== ARPC5 – Actin-related protein 2/3 complex subunit 5, Sus scrofa ==

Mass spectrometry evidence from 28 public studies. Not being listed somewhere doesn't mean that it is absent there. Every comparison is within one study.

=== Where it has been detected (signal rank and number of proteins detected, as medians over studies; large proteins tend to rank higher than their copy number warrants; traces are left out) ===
• lung [no. 78 of 2800 (2 studies, 29 to 130)]
• peripheral blood mononuclear cells [no. 180 of 2800 (1 study)]
• airway leukocytes [no. 240 of 2400 (1 study)]
• lung [no. 460 of 4200 (2 studies, 380 to 540)]
• glomerulus [no. 280 of 1400 (1 study)]
• lung upper lobe [no. 430 of 2900 (1 study)]
• cecum [no. 480 of 3500 (1 study)]
• lung lower lobe [no. 460 of 3200 (1 study)]
• distal colon [no. 510 of 3200 (1 study)]
• jejunum [no. 560 of 3500 (1 study)]
• ileum [no. 620 of 3300 (1 study)]
• endometrium [no. 840 of 5100 (1 study)]
• stomach pylorus [no. 710 of 3000 (1 study)]
• liver [no. 890 of 3700 (2 studies, 700 to 1100)]
• pancreatic ductal organoids [no. 1600 of 8300 (1 study)]
• right atrium [no. 1300 of 5200 (1 study)]
• longissimus dorsi muscle [no. 1300 of 5100 (1 study)]
• pancreas [no. 1500 of 6500 (2 studies, 890 to 2100)]
• right ventricle [no. 1400 of 5000 (1 study)]
• heart left ventricle [no. 1100 of 3500 (1 study)]
• IPEC-J2 cells [no. 910 of 2000 (1 study)]
• anterior pituitary cells [no. 1600 of 6400 (1 study)]
• left ventricle [no. 1400 of 5000 (1 study)]
• proximal colon [no. 1200 of 3500 (1 study)]
• caudate nucleus [no. 1500 of 5100 (1 study)]
• jejunum (Sus scrofa domesticus with Porcine epidemic diarrhea virus) [no. 750 of 1300 (1 study)]
• left atrium [no. 1600 of 5200 (1 study)]
• granulosa cells [no. 1400 of 4300 (1 study)]
• duodenum [no. 1300 of 3500 (1 study)]
• artery [no. 1100 of 2100 (1 study)]
• breast [no. 1100 of 2200 (1 study)]
• IPEC-J2 cells (Sus scrofa with Salmonella enterica) [no. 1100 of 2100 (1 study)]
• cerebral cortex [no. 1800 of 4600 (1 study)]
• pituitary gland [no. 2400 of 6400 (1 study)]
• stomach fundus [no. 1500 of 2400 (1 study)]
• heart [no. 1600 of 2400 (1 study)]
• kidney [no. 1900 of 3300 (1 study)]
• skeletal muscle [no. 1800 of 3000 (1 study)]

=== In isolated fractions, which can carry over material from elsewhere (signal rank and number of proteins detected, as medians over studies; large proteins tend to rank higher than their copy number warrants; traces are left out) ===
• seminal plasma, extracellular vesicles [no. 350 of 1700 (1 study)]

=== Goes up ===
• skeletal muscle (tibialis cranialis) of 3.5-month-old pigs | Duchenne muscular dystrophy model (DMD exon 52 deletion) vs wild type | 2.7× (n=3)

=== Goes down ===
• longissimus dorsi muscle of large-body Lijiang pigs | 6 months vs 0 months old, large-body Lijiang pigs | 2.1× (n=3)